Title: PM30, Seed maturation protein PM30, Glycine max [Q9XET0]

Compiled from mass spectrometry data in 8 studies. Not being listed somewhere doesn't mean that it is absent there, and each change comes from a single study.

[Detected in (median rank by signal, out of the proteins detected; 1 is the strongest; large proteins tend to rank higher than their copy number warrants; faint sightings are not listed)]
alternative protein food; no. 47 of 4300 (1 study)
radicle; no. 57 of 3100 (1 study)
tempeh (microbial community with Glycine max); no. 40 of 1100 (1 study)
seed; no. 54 of 1800 (2 studies, 35 to 74)
soy milk; no. 26 of 160 (1 study)
tofu; no. 110 of 1300 (1 study)
root; no. 800 of 5500 (1 study)

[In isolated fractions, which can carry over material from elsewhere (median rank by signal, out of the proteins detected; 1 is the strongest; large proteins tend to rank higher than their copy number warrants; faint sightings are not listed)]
seed, protein isolate; no. 63 of 220 (1 study)

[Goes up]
roots including hypocotyl of 4-day-old soybean seedlings, cultivar Enrei | flooding (2 days) vs non-flooded, in wild type | 2.7× (n=3)
roots including hypocotyl of 4-day-old soybean seedlings, flooding-tolerant mutant line | flooding (2 days) vs non-flooded, in mutant line | 2× (n=3)